Title: Btg1 Protein BTG1, Mus musculus

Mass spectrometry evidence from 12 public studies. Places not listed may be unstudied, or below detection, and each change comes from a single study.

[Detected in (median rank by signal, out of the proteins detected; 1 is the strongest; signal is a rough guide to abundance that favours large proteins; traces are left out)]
• naive CD4+ T cells: no. 3100 of 4500 (1 study)
• T cells: no. 4300 of 7400 (1 study)
• CD8 T cells: no. 4300 of 7100 (3 studies, 4100 to 4900)

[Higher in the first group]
• primary B cells from mouse lymph nodes, activated in culture | rapamycin vs no rapamycin, both with anti-IgM + anti-CD40 + IL-4 | 3.3× (n=3)
• C2C12 mouse myoblast cells | Zbed6 knockout vs wild type | 1.5×
• mouse Hepa1-6 hepatoma cells | 6-AN/Cys@ZIF-8 (24 h) vs untreated | 1.7× (n=4)
• RAW264.7-Dox-Cas9 mouse macrophage cells with Cas9 induced by doxycycline | Psmb7 knockout vs ROSA control knockout, both stimulated with LPS | 1.6× (n=3)

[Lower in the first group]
• CD19+ B cells sorted from lymph nodes of adult C57BL/6 mice | LPS and IL-4 (24 h) vs naive | 2.1× (n=3)
• B cells purified from lymph nodes of adult C57BL/6 mice | anti-CD40 + IL-4 (40 h) vs naive | 2.4× (n=3)
• in vitro activated cytotoxic T lymphocytes from mouse, maintained in IL-2 | cycloheximide vs none, during 4.5 h anti-CD3 restimulation, wild type | quantified only in WT TCR 4.5 h (n=4)
• immortalized adult-derived mouse microglial (IMG) cells | interleukin-4 (24 h) vs untreated, in wild type cells | 1.7× (n=3)
• mouse RAW264.7 macrophage cells | heat stress vs control | 3.9× (n=3)